Saccharomyces cerevisiae RPL15A – Large ribosomal subunit protein eL15A

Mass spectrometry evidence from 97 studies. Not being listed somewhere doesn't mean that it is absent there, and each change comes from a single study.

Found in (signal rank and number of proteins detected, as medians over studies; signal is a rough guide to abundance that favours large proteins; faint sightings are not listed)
cultured cells  no. 130 of 2800 (83 studies, middle half 68 to 240)
colonies  no. 290 of 2500 (1 study)
yeast bread (Triticum aestivum with Saccharomyces cerevisiae)  no. 420 of 1400 (1 study)

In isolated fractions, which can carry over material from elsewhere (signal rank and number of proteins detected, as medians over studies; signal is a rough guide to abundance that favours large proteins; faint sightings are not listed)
cultured cells, insoluble fraction  no. 29 of 3000 (2 studies, 26 to 32)
cultured cells, 78,000 g pellet  no. 43 of 2800 (1 study)
cultured cells, 24,000 g pellet  no. 54 of 3400 (1 study)
cultured cells, 12,000 g pellet  no. 60 of 3600 (1 study)
cultured cells, 6,000 g pellet  no. 65 of 4000 (1 study)
cultured cells, 1,000 g pellet  no. 82 of 3900 (1 study)
cultured cells, cytosol  no. 67 of 2600 (1 study)
cultured cells, soluble fraction  no. 66 of 2200 (4 studies, 49 to 340)
cultured cells, 3,000 g pellet  no. 92 of 3900 (1 study)
cultured cells, ribosomes  no. 65 of 1900 (1 study)
cultured cells, size-exclusion fraction 5 (high molecular weight)  no. 48 of 610 (1 study)
cultured cells, size-exclusion fraction 6 (high molecular weight)  no. 47 of 580 (1 study)
cultured cells, ER membranes, Rtn1 immunoisolation  no. 100 of 2300 (1 study)
cultured cells, chromatin  no. 150 of 4300 (2 studies, 39 to 260)
cultured cells, nucleus  no. 140 of 3400 (1 study)
cultured cells, pellet fraction (high molecular weight complexes)  no. 72 of 830 (1 study)
cultured cells, ER membranes, Elo3 immunoisolation  no. 140 of 2100 (1 study)
cultured cells, monosome fraction F1  no. 100 of 1000 (1 study)
cultured cells, polysome fraction F3  no. 96 of 840 (1 study)
cultured cells, polysome fraction F4  no. 96 of 810 (1 study)
cultured cells, mitochondria  no. 200 of 3000 (3 studies, 160 to 500)
cultured cells, heavy polysome fraction F5  no. 95 of 680 (1 study)
cultured cells, polysome fraction F2 (disomes)  no. 140 of 920 (1 study)
cultured cells, vacuolar membrane  no. 310 of 2600 (1 study)

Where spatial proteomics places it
ribosome  yeast cells

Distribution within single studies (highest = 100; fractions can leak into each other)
fractions of cultured cells: 100 kDa filter retentate 100
fractions of cultured cells: 78,000 g pellet 100, 24,000 g pellet 38, cytosol 31, 12,000 g pellet 22, down to 6,000 g pellet 15

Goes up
Saccharomyces cerevisiae bioethanol strain Ethanol Red grown in anaerobic glucose-limited chemostats; 12 °C vs 30 °C: 4.6x (n=3)
sucrose gradient fractions of formaldehyde-crosslinked cytoplasmic extracts from Saccharomyces cerevisiae BY4741 cells; 0.45 mM H2O2 (15 min) vs untreated, monosome fraction: 4.9x (n=4)
sucrose gradient fractions of formaldehyde-crosslinked cytoplasmic extracts from Saccharomyces cerevisiae BY4741 cells; 10 mM 3-AT (15 min) vs untreated, monosome fraction: 4x (n=4)
Saccharomyces cerevisiae cells; 2 h recovery vs YPE growth, wild type: 1.6x (n=3)

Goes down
wild-type Saccharomyces cerevisiae cells grown in SCD medium; tunicamycin (4 h) vs untreated: 1.8x (n=4)
wild-type Saccharomyces cerevisiae cells grown in SCD medium; rpn4 deletion vs wild type, both untreated: 1.5x (n=4)
Saccharomyces cerevisiae cells grown in synthetic complete glucose medium; ups1Δ vs wild type: 1.7x (n=4)
Saccharomyces cerevisiae cells; 42 °C for 60 min vs 25 °C, Hsf1-depleted Msn2/4-deleted cells: 2.7x (n=3)
whole-cell homogenate of Saccharomyces cerevisiae (strain SSY122) cells grown in SCD medium; 8 mM DTT (2 h) vs untreated: 2.1x (n=3)
whole-cell homogenate of Saccharomyces cerevisiae (strain SSY122) cells grown in SCD medium; 2 ug/ml tunicamycin (3 h) vs untreated: 1.5x (n=3)
Saccharomyces cerevisiae cells; ethanol vs glucose as carbon source, wild type: 1.5x (n=4)

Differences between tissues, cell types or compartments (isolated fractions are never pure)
Saccharomyces cerevisiae cells expressing Elo3 bait grown in SCD complete medium; Elo3-isolated ER membranes vs whole cell lysate: 8.8x higher (n=3)
Saccharomyces cerevisiae cells expressing Rtn1 bait grown in SCD complete medium; Rtn1-isolated ER membranes vs whole cell lysate: 11x higher (n=3)